## Bos taurus OXCT1 – Succinyl-CoA:3-ketoacid-coenzyme A transferase

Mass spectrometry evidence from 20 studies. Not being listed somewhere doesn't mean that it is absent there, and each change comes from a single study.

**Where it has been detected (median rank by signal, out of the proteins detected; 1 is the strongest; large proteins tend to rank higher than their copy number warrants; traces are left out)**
kidney  rank 20 of 5200 (1 study)
submandibular gland  rank 190 of 3100 (1 study)
sperm  rank 230 of 1700 (3 studies, 200 to 280)
anterior pituitary  rank 420 of 3800 (1 study)
myoblasts  rank 680 of 4800 (1 study)
arcuate nucleus  rank 880 of 4300 (1 study)
endometrial epithelial cells  rank 550 of 1700 (1 study)
testis  rank 910 of 4400 (1 study)
granulosa cells  rank 890 of 4100 (1 study)
longissimus thoracis muscle  rank 400 of 600 (1 study)
skeletal muscle  rank 530 of 940 (1 study)
rumen epithelium  rank 1200 of 3000 (1 study)
MDBK cells (Bos taurus with Caprine alphaherpesvirus 1)  rank 1300 of 3100 (1 study)
MDBK cells  rank 1300 of 3100 (1 study)
4-6 cell embryo  rank 1000 of 1600 (1 study)

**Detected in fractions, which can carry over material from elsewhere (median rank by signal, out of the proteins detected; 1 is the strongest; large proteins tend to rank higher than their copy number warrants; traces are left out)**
heart, mitochondria  rank 56 of 3500 (1 study)
endometrium, decellularized extracellular matrix  rank 430 of 1900 (1 study)
ovarian medulla, decellularized extracellular matrix  rank 480 of 2200 (1 study)
ovarian cortex, decellularized extracellular matrix  rank 500 of 1900 (1 study)

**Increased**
corpus luteum of German Fleckvieh dairy cows; estrous cycle day 8-12 vs day 5-7: 4.5-fold (n=8)
corpus luteum of German Fleckvieh dairy cows; pregnancy month >7 vs month 1-2: 6-fold (n=8)
primary bovine myoblast lines derived from skeletal muscle and expanded in culture; conventional differentiation medium vs undifferentiated myoblasts in myoblast medium: 3.2-fold (n=2)

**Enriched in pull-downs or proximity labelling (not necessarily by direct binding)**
immunoprecipitates from bovine testis; anti-alpha4s pull-down vs OX8 control antibody pull-down: 8.4-fold (n=4)

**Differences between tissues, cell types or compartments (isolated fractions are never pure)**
Bos taurus decellularized extracellular matrix; endometrium vs oviduct: 1.7-fold higher (n=10)